# Cupriavidus metallidurans CH34 whole-cell proteome after 1 h in mineral water without copper [1-261 of 2353]

Cupriavidus metallidurans CH34 is a soil bacterium used as a model for heavy-metal resistance, and many of its resistance genes sit on two large plasmids. In the parent study, cells grown on gluconate minimal medium were moved into mineral water with or without low levels of copper, which drives them into a viable-but-non-culturable state from which they later recover on their own. This sample is the copper-free control, harvested after 1 h of incubation.

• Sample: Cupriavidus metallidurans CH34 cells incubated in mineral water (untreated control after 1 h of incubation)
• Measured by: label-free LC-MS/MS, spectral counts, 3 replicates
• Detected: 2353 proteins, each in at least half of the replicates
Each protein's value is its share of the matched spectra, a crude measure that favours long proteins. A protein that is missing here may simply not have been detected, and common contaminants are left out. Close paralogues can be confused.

• Rmet_5288 – Outer membrane porin protein [Q1LCH9] — 1.3%
• groEL – Chaperonin GroEL [Q1LQS4] — 0.82%
• bug – Extra-cytoplasmic Solute Receptor protein [Q1LR19] — 0.66%
• tuf1 – Elongation factor Tu [Q1LI13] — 0.6%
• icdA – Isocitrate dehydrogenase [Q1LGX5] — 0.6%
• pstS – Phosphate-binding protein PstS [Q1LLB2] — 0.58%
• fusA1 – Elongation factor G 1 [Q1LI29] — 0.56%
• rpoC – DNA-directed RNA polymerase subunit beta' [Q1LI21] — 0.55%
• rpoB – DNA-directed RNA polymerase subunit beta [Q1LI20] — 0.52%
• sucA – Oxoglutarate dehydrogenase (succinyl-transferring) [Q1LLP7] — 0.52%
• acnA2 – Aconitate hydratase [Q1LKF7] — 0.51%
• gltB – Glutamate synthase, large subunit [Q1LI91] — 0.51%
• aceE – Pyruvate dehydrogenase E1 component [Q1LP44] — 0.44%
• maeB1 – Fused malic enzyme oxidoreductase phosphotransacetylase [Q1LIV8] — 0.43%
• mdh – Malate dehydrogenase [Q1LKG0] — 0.42%
• gltI – Glutamate and aspartate transporter subunit periplasmic-binding component of ABC superfamily [Q1LRE1] — 0.41%
• cbbL – Ribulose bisphosphate carboxylase large chain [Q1LN92] — 0.4%
• phaA – Acetyl-CoA acetyltransferase (Acetoacetyl-CoA thiolase) [Q1LNN6] — 0.4%
• gltA – Citrate synthase [Q1LKG8] — 0.39%
• livK1 – Leucine/isoleucine/valine transporter subunit, periplasmic-binding component of ABC superfamily [Q1LKG9] — 0.39%
• hoxH – NAD-reducing hydrogenase hoxS subunit beta [Q1LN68] — 0.38%
• sucC – Succinate--CoA ligase [Q1LR71] — 0.37%
• atpD – ATP synthase subunit beta [Q1LHL0] — 0.36%
• plcN – Phospholipase C [Q1LFL7] — 0.36%
• hoxG – HoxG hydrogenase 1, large subunit Uptake hydrogenase large subunit (Hydrogenlyase) (Membrane-bound hydrogenase large subunit) (Belongs to CMGI-2) [Q1LNU4] — 0.35%
• pnp – Polyribonucleotide nucleotidyltransferase [Q1LPW7] — 0.35%
• infB – Translation initiation factor IF-2 [Q1LLR6] — 0.35%
• phoA1 – Alkaline phosphatase [Q1LFX5] — 0.33%
• phoA2 – Alkaline phosphatase [Q1LFX4] — 0.33%
• nuoG – NADH-quinone oxidoreductase [Q1LPV7] — 0.32%
• Rmet_0564 – DUF3141 domain-containing protein [Q1LQX6] — 0.32%
• ptxB – Phosphite transport system-binding protein ptxB [Q1LJ09] — 0.32%
• ompA – Outer membrane protein or related peptidoglycan-associated (Lipo)protein [Q1LQH8] — 0.31%
• tig – Trigger factor [Q1LM61] — 0.31%
• yeaG – Putative serine protein kinase [Q1LGF4] — 0.3%
• sdhA – Succinate dehydrogenase flavoprotein subunit [Q1LKG5] — 0.3%
• guaB – Inosine-5'-monophosphate dehydrogenase [Q1LND2] — 0.3%
• maeB – NADP-dependent fused malic enzyme oxidoreductase phosphotransacetylase [Q1LQ12] — 0.3%
• gadB – Glutamate decarboxylase [Q1LMI1] — 0.29%
• hoxF – NAD-reducing hydrogenase diaphorase moiety large subunit [Q1LN71] — 0.28%
• atpA – ATP synthase subunit alpha [Q1LHK8] — 0.28%
• cpdB – 2':3'-cyclic-nucleotide 2'-phosphodiesterase [Q1LQW8] — 0.28%
• dnaK – Chaperone protein DnaK [O33522] — 0.28%
• Rmet_1211 – Putative ABC transporter, periplasmic substrate-binding protein [Q1LP29] — 0.28%
• livK2 – ABC-type transporter, periplasmic component: HAAT family [Q1LJD6] — 0.27%
• Rmet_3518 – ABC-type transporter, periplasmic component [Q1LHI6] — 0.27%
• odhL – Dihydrolipoyl dehydrogenase [Q1LLP9] — 0.27%
• phaB – Acetoacetyl-CoA reductase [Q1LNN5] — 0.27%
• Rmet_0421 – Ysc84 domain-containing protein [Q1LRB9] — 0.27%
• tyrB – Aminotransferase [Q1LPM2] — 0.27%
• metE – 5-methyltetrahydropteroyltriglutamate--homocysteine methyltransferase [Q1LEK0] — 0.26%
• fadB – 3-hydroxyacyl-CoA dehydrogenase [Q1LM92] — 0.26%
• ompP – Putative outer membrane pore protein (Gram-negative type) [Q1LDT0] — 0.26%
• pps – Phosphoenolpyruvate synthase [Q1LNE0] — 0.26%
• phaP – Phasin (PHA-granule associated protein) [Q1LP40] — 0.25%
• rpsA – 30S ribosomal protein S1 [Q1LQG8] — 0.25%
• asdA – Aminotransferase [Q1LLW3] — 0.24%
• rpoA – DNA-directed RNA polymerase subunit alpha [Q1LI63] — 0.23%
• ilvC – Ketol-acid reductoisomerase (NADP(+)) [Q1LPX7] — 0.23%
• fumA – Fumarate hydratase class I [Q1LL24] — 0.23%
• clpB – Chaperone protein ClpB [Q1LLY8] — 0.23%
• etfB – Electron transfer flavoprotein subunit beta [Q1LBU8] — 0.22%
• katG – Catalase-peroxidase [Q1LC96] — 0.22%
• pal – Peptidoglycan-associated protein [Q1LJX9] — 0.22%
• ctpA – C-terminal processing peptidase [Q1LRU0] — 0.22%
• Rmet_3488 – ABC-type transporter, periplasmic component (Branched-chain amino acid transport) [Q1LHL6] — 0.22%
• metK – S-adenosylmethionine synthase [Q1LS34] — 0.21%
• gltD – Glutamate synthase, 4Fe-4S protein, small subunit [Q1LI92] — 0.21%
• aldB – Aldehyde dehydrogenase 2 (ACDH-II) [Q1LCY9] — 0.2%
• purL – Phosphoribosylformylglycinamidine synthase [Q1LM77] — 0.2%
• secA – Protein translocase subunit SecA [Q1LIN6] — 0.2%
• aceB – Malate synthase [Q1LNK3] — 0.2%
• tsf – Elongation factor Ts [Q1LNF7] — 0.19%
• lon – Lon protease [Q1LM64] — 0.19%
• sdhB – Succinate dehydrogenase iron-sulfur subunit [Q1LKG6] — 0.19%
• asd – Aspartate-semialdehyde dehydrogenase [Q1LKH8] — 0.19%
• sucB – Dihydrolipoyllysine-residue succinyltransferase component of 2-oxoglutarate dehydrogenase complex [Q1LLP8] — 0.19%
• fabF – 3-oxoacyl-[acyl-carrier-protein] synthase 2 [Q1LKM3] — 0.19%
• ahcY – Adenosylhomocysteinase [Q1LS20] — 0.19%
• ahpC – Alkyl hydroperoxide reductase C [Q1LLZ7] — 0.19%
• betB – Betaine-aldehyde dehydrogenase [Q1LN16] — 0.19%
• lpdA – Dihydrolipoyl dehydrogenase [Q1LP41] — 0.19%
• yaeT – Outer membrane protein assembly factor BamA [Q1LNF0] — 0.19%
• etfD – Electron transfer flavoprotein-ubiquinone oxidoreductase [Q1LP94] — 0.19%
• cbbQ – Rubisco activation protein [Q1LN94] — 0.19%
• Rmet_4566 – DUF1254 domain-containing protein [Q1LEJ8] — 0.19%
• glnA – Glutamine synthetase [Q1LLN5] — 0.18%
• mucD – Periplasmic serine endoprotease DegP-like [Q1LKM7] — 0.18%
• eno1 – Enolase 1 [Q1LPI5] — 0.18%
• etfA – Electron transfer flavoprotein subunit alpha (Alpha-ETF) (Electron transfer flavoprotein large subunit) (ETFLS) [Q1LQF2] — 0.18%
• ggt – Glutathione hydrolase proenzyme [Q1LPS0] — 0.18%
• Rmet_2470 – Type IV-pili assembly fimV-related transmembrane protein [Q1LKH9] — 0.18%
• gabD – Succinate-semialdehyde dehydrogenase [Q1LG97] — 0.18%
• pgk2 – Phosphoglycerate kinase [Q1LR39] — 0.18%
• metY – O-acetylhomoserine/O-acetylserine sulfhydrylase [Q1LEF8] — 0.18%
• uspA9 – Universal stress protein [Q1LF16] — 0.18%
• acsA – Acetyl-coenzyme A synthetase [Q1LL27] — 0.17%
• topB – DNA topoisomerase [Q1LHD5] — 0.17%
• pepA – Probable cytosol aminopeptidase [Q1LJJ6] — 0.17%
• hypE2 – Carbamoyl phosphate phosphatase, hydrogenase 3 maturation protein [Q1LN53] — 0.17%
• napA – Periplasmic nitrate reductase [Q1LFZ5] — 0.17%
• adh – Alcohol dehydrogenase, zinc-binding [Q1LBH2] — 0.17%
• sodB – Superoxide dismutase [Q1LR01] — 0.17%
• Rmet_3543 – TRAP-type mannitol/chloroaromatic compound transport system, periplasmic component [Q1LHG1] — 0.17%
• Rmet_0310 – Putative intracellular protease/amidase/DJ-1/PfpI family [Q1LRN0] — 0.17%
• glmS – Glutamine--fructose-6-phosphate aminotransferase [isomerizing] [Q1LS03] — 0.17%
• pntAa – NAD(P) transhydrogenase (Alpha subunit part 1) oxidoreductase protein [Q1LJ40] — 0.17%
• cbbT2 – Transketolase [Q1LJ23] — 0.17%
• glyA – Serine hydroxymethyltransferase [Q1LJX3] — 0.17%
• prlC – Oligopeptidase A [Q1LP49] — 0.17%
• aspS – Aspartate--tRNA(Asp/Asn) ligase [Q1LRG2] — 0.16%
• pykA1 – Pyruvate kinase [Q1LR38] — 0.16%
• alaS – Alanine--tRNA ligase [Q1LQ59] — 0.16%
• coxB – Cytochrome c oxidase subunit 2 [Q1LRS9] — 0.16%
• Rmet_1069 – Putative lipoprotein [Q1LPH1] — 0.16%
• phcQ – Response regulaotr, CheY family belongs to the phcBSRQ operon that regulates phcA [Q1LJ54] — 0.16%
• rne – Ribonuclease E [Q1LKK9] — 0.16%
• valS – Valine--tRNA ligase [Q1LK19] — 0.16%
• metG – Methionine--tRNA ligase [Q1LJN4] — 0.16%
• sucD – Succinate--CoA ligase [Q1LR70] — 0.16%
• acnB – Aconitate hydratase B [Q1LCH1] — 0.16%
• purA – Adenylosuccinate synthetase [Q1LLK1] — 0.16%
• Rmet_0422 – Copper-binding protein [Q1LRB8] — 0.15%
• cbbG2 – Glyceraldehyde-3-phosphate dehydrogenase [Q1LJ24] — 0.15%
• ugpB – Glycerol-3-phosphate transporter subunit periplasmic-binding component of ABC superfamily [Q1LLP2] — 0.15%
• atoB – Acetyl-CoA acetyltransferase [Q1LS84] — 0.15%
• hoxI – Cyclic nucleotide-binding domain (CNMP-BD) protein [Q1LN66] — 0.15%
• Rmet_3669 – 3-oxoadipyl-CoA thiolase [Q1LH35] — 0.15%
• hypB2 – GTP hydrolase involved in nickel liganding into hydrogenases [Q1LN57] — 0.15%
• phaC1 – Poly(3-hydroxybutyrate) polymerase [Q1LNN7] — 0.15%
• pepN – Aminopeptidase N [Q1LQ14] — 0.15%
• prpC – Citrate synthase [Q1LN07] — 0.15%
• aceF – Acetyltransferase component of pyruvate dehydrogenase complex [Q1LP43] — 0.15%
• ppc – Phosphoenolpyruvate carboxylase [Q1LJQ3] — 0.15%
• fusA2 – Elongation factor G 2 [Q1LAN7] — 0.15%
• Rmet_4592 – Epimerase domain-containing protein [Q1LEH2] — 0.15%
• leuB – 3-isopropylmalate dehydrogenase [Q1LKH7] — 0.15%
• Rmet_0367 – Putative Fe-S oxidoreductase FAD/FMN-containing dehydrogenase oxidoreductase protein [Q1LRH3] — 0.15%
• hupB – Histone-like bacterial DNA-binding protein [Q1LE15] — 0.15%
• ppiB – Peptidyl-prolyl cis-trans isomerase [Q1LPF8] — 0.15%
• argD – Acetylornithine aminotransferase [Q1LJE1] — 0.15%
• ppiD – Peptidyl-prolyl cis-trans isomerase [Q1LM65] — 0.15%
• nusA – Transcription termination/antitermination protein NusA [Q1LLR5] — 0.15%
• rpsB – Small ribosomal subunit protein uS2 [Q1LNF8] — 0.14%
• acnA1 – Aconitate hydratase [Q1LN08] — 0.14%
• accC – Biotin carboxylase [Q1LIT9] — 0.14%
• leuS – Leucine--tRNA ligase [Q1LJ30] — 0.14%
• carB – Carbamoyl-phosphate synthase large chain [Q1LLA4] — 0.14%
• galU – UTP--glucose-1-phosphate uridylyltransferase [Q1LK18] — 0.14%
• rho – Transcription termination factor Rho [Q1LLG2] — 0.14%
• argG – Argininosuccinate synthase [Q1LAP1] — 0.14%
• katA – Catalase [Q1LBL8] — 0.14%
• aceA – Isocitrase [Q1LE27] — 0.14%
• guaA – GMP synthase [glutamine-hydrolyzing] [Q1LND0] — 0.14%
• leuA – 2-isopropylmalate synthase [Q1LPX2] — 0.14%
• nrdA – Ribonucleoside-diphosphate reductase [Q1LIR6] — 0.14%
• ileS – Isoleucine--tRNA ligase [Q1LJB8] — 0.14%
• dnaN – Beta sliding clamp [Q1LSI8] — 0.14%
• recA – Protein RecA [Q1LR74] — 0.13%
• hflK – Protein HflK [Q1LLJ8] — 0.13%
• uvrA2 – Excinuclease ABC, A subunit (UvrA family protein) [Q1LEL2] — 0.13%
• hemL – Glutamate-1-semialdehyde 2,1-aminomutase [Q1LQM3] — 0.13%
• phnD – Phosphonate/organophosphate ester transporter subunit periplasmic binding component of ABC superfamily [Q1LQB6] — 0.13%
• Rmet_0282 – Peptidase M16-like protein (Zn-dependent peptidase) [Q1LRQ8] — 0.13%
• ansB – Periplasmic L-asparaginase II [Q1LN10] — 0.13%
• gshA – Glutamate-cysteine ligase [Q1LRU8] — 0.13%
• bdhA – D-beta-hydroxybutyrate dehydrogenase [Q1LP84] — 0.13%
• purB – Adenylosuccinate lyase [Q1LJ47] — 0.13%
• Rmet_5313 – Amidohydro_3 domain-containing protein [Q1LCF4] — 0.13%
• Rmet_3826 – DUF839 domain-containing protein [Q1LGN0] — 0.13%
• pckG – Phosphoenolpyruvate carboxykinase [Q1LHC7] — 0.13%
• purH – Bifunctional purine biosynthesis protein PurH [Q1LRB3] — 0.13%
• Rmet_0917 – Putative peptidoglycan binding protein containing LysM domain [Q1LPX3] — 0.13%
• Rmet_1705 – DUF5666 domain-containing protein [Q1LMP0] — 0.13%
• cbbA3 – Fructose-1,6-bisphosphate aldolase [Q1LR37] — 0.13%
• Rmet_3531 – Large extracellular alpha-helicalprotein [Q1LHH3] — 0.13%
• ldcC – Arginine/lysine/ornithine decarboxylase [Q1LJP9] — 0.13%
• gdhB – Glutamate dehydrogenase [Q1LP59] — 0.13%
• gyrB – DNA gyrase subunit B [Q1LSI7] — 0.13%
• cbbO – Rubisco activation protein [Q1LN95] — 0.13%
• leuC – 3-isopropylmalate dehydratase large subunit [Q1LKH4] — 0.13%
• tpx – Thiol peroxidase [Q1LIT6] — 0.13%
• ilvI – Acetolactate synthase [Q1LPX9] — 0.13%
• thrC – Threonine synthase [Q1LLY2] — 0.13%
• gyrA – DNA gyrase subunit A [Q1LQH7] — 0.13%
• ycdW – 2-ketoacid reductase [Q1LS72] — 0.12%
• pheT – Phenylalanine--tRNA ligase beta subunit [Q1LP75] — 0.12%
• nuoD – NADH-quinone oxidoreductase subunit D [Q1LPW0] — 0.12%
• bktB – Acetyl-CoA acetyltransferase [Q1LNN1] — 0.12%
• Rmet_1418 – Regulator RcnB of Ni and Co efflux [Q1LNH5] — 0.12%
• rpsE – Small ribosomal subunit protein uS5 [Q1LI54] — 0.12%
• Rmet_1970 – PhoH family protein [Q1LLX7] — 0.12%
• tolB – Tol-Pal system protein TolB [Q1LJX8] — 0.12%
• Rmet_0944 – Acyl-CoA dehydrogenase [Q1LPU6] — 0.12%
• rpoD1 – RNA polymerase sigma factor RpoD [Q1LK43] — 0.12%
• Rmet_5311 – Isochorismatase hydrolase [Q1LCF6] — 0.12%
• yjiA – Cobalamin synthesis protein, P47K (Putative GTPase) [Q1LS63] — 0.12%
• rpsG – Small ribosomal subunit protein uS7 [Q1LI28] — 0.12%
• phoD – Phosphodiesterase/alkaline phosphatase D [Q1LK66] — 0.12%
• hoxY – NAD-reducing hydrogenase hoxS delta subunit [Q1LN69] — 0.12%
• fabI – Enoyl-[acyl-carrier-protein] reductase [Q1LLF0] — 0.12%
• argJ – Arginine biosynthesis bifunctional protein ArgJ [Q1LIN7] — 0.12%
• serS – Serine--tRNA ligase [Q1LQJ5] — 0.12%
• rpsC – Small ribosomal subunit protein uS3 [Q1LI43] — 0.11%
• pepP – Proline aminopeptidase P II [Q1LRA8] — 0.11%
• proS – Proline--tRNA ligase [Q1LIQ4] — 0.11%
• pilT – PilT, Type IV pilus twitching motility protein [Q1LJ67] — 0.11%
• hypF2 – Carbamoyltransferase HypF [Q1LN56] — 0.11%
• yhdH – Putative oxidoreductase, Zn-dependent and NAD(P)-binding protein [Q1LIG5] — 0.11%
• Rmet_5989 – Cytochrome c, mono-and diheme variants [Q1LAH8] — 0.11%
• tctC – Periplasmic tricarboxylate binding receptor (TctC) [Q1LHF5] — 0.11%
• nuoF – NADH-quinone oxidoreductase subunit F [Q1LPV8] — 0.11%
• rplA – Large ribosomal subunit protein uL1 [Q1LI17] — 0.11%
• pyrG – CTP synthase [Q1LPI8] — 0.11%
• purM – Phosphoribosylformylglycinamidine cyclo-ligase [Q1LJ92] — 0.11%
• glyS – Glycine--tRNA ligase beta subunit [Q1LR94] — 0.11%
• glmM – Phosphoglucosamine mutase [Q1LLB1] — 0.11%
• Rmet_0690 – Putative amino-acid-binding periplasmic abc transporter protein [Q1LQK0] — 0.11%
• purF – Amidophosphoribosyltransferase [Q1LKI9] — 0.11%
• Rmet_2830 – AAA_23 domain-containing protein [Q1LJH3] — 0.11%
• rplB – Large ribosomal subunit protein uL2 [Q1LI40] — 0.11%
• hslU – ATP-dependent protease ATPase subunit HslU [Q1LS58] — 0.11%
• purC – Phosphoribosylaminoimidazole-succinocarboxamide synthase [Q1LR36] — 0.11%
• Rmet_4770 – Putative enzyme [Q1LDZ4] — 0.11%
• btuB – Outer membrane cobalamin receptor, TonB dependent(BtuB) [Q1LJL4] — 0.11%
• pilQ – Pili assembly protein PilQ [Q1LI86] — 0.11%
• Rmet_0356 – Glycoside hydrolase, family 15 [Q1LRI4] — 0.11%
• surA – Chaperone SurA [Q1LRA3] — 0.11%
• Rmet_0986 – Putative ATPase, AAA family [Q1LPQ4] — 0.11%
• dapA – 4-hydroxy-tetrahydrodipicolinate synthase [Q1LPH2] — 0.11%
• thrA – Homoserine dehydrogenase [Q1LLY1] — 0.11%
• Rmet_1696 – DUF2950 domain-containing protein [Q1LMP9] — 0.11%
• Rmet_5635 – Penicillin amidase (Peptidase S45) [Q1LBI2] — 0.11%
• purK – N5-carboxyaminoimidazole ribonucleotide synthase [Q1LR34] — 0.1%
• cbbS – Ribulose 1,5-bisphosphate carboxylase/oxygenase, RuBisCO (Type I) small subunit (CbbS) [Q1LN93] — 0.1%
• phaZ1 – Intracellular poly(3-hydroxybutyrate) depolymerase [Q1LPM3] — 0.1%
• bfr – Bacterioferritin [Q1LRU2] — 0.1%
• hisC – Histidinol-phosphate aminotransferase [Q1LQH3] — 0.1%
• dapD – 2,3,4,5-tetrahydropyridine-2,6-dicarboxylate N-succinyltransferase [Q1LNH0] — 0.1%
• ppk – Polyphosphate kinase [Q1LLB9] — 0.1%
• Rmet_0924 – Zinc-binding dehydrogenase superfamily (Quinone oxidoreductase, NADPH dependent) [Q1LPW6] — 0.1%
• pstB – Phosphate import ATP-binding protein PstB [Q1LLB5] — 0.1%
• Rmet_0794 – Uncharacterized ABC-type transport system, periplasmic component/surface lipoprotein [Q1LQ96] — 0.1%
• petA – Ubiquinol-cytochrome c reductase iron-sulfur subunit [Q1LIC4] — 0.1%
• prs – Ribose-phosphate pyrophosphokinase [Q1LRQ1] — 0.1%
• rplE – Large ribosomal subunit protein uL5 [Q1LI49] — 0.1%
• rplJ – Large ribosomal subunit protein uL10 [Q1LI18] — 0.1%
• Rmet_1862 – ABC-type transporter, periplasmic component: HAAT family [Q1LM85] — 0.1%
• rplF – Large ribosomal subunit protein uL6 [Q1LI52] — 0.1%
• uspA1 – Universal stress protein, UspA family [Q1LR82] — 0.1%
• Rmet_0279 – Probable 2-keto-4-pentenoate hydratase / 2-oxohepta-3-ene-1,7-dioic acid hydratase (Catechol pathway) oxidoreductase protein [Q1LRR1] — 0.1%
• edd – Phosphogluconate dehydratase [Q1LPJ5] — 0.1%
• Rmet_1194 – Two component transcriptional regulator, LuxR family [Q1LP46] — 0.1%
• murA – UDP-N-acetylglucosamine 1-carboxyvinyltransferase [Q1LIA4] — 0.1%
• Rmet_0739 – Acyl-CoA dehydrogenase [Q1LQF1] — 0.1%
• rpsD – Small ribosomal subunit protein uS4 [Q1LI62] — 0.099%
• hoxU – NAD-reducing hydrogenase diaphorase moiety small subunit [Q1LN70] — 0.099%
• pilJ – Type IV pilus transmembrane protein PilJ [Q1LQL8] — 0.098%
• aslA – Arylsulfatase-like enzyme [Q1LC51] — 0.098%
• Rmet_1150 – TRAP dicarboxylate transporter, DctP subunit [Q1LP90] — 0.098%
• argB – Acetylglutamate kinase [Q1LS50] — 0.098%

Near the top are an outer membrane porin, GroEL, elongation factors Tu and G, and most citric acid cycle enzymes, alongside the polyhydroxybutyrate pathway enzymes PhaA and PhaB. Subunits of the NAD-reducing hydrogenase and the RuBisCO large chain reflect this species' capacity for hydrogen-driven autotrophic growth. Several periplasmic substrate-binding proteins, the phosphate-binding protein PstS and alkaline phosphatases also rank high, which fits cells held in nutrient-poor water; spectral counts tend to favour large proteins such as the RNA polymerase subunits.